**TG 17:0_18:2_22:5**

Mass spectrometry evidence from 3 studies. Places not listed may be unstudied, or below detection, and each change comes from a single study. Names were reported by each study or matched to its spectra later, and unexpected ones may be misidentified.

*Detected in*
- whole body (Haemonchus contortus) | 1 study
- kidney (Mus musculus) | 1 study
- retina (Mus musculus) | 1 study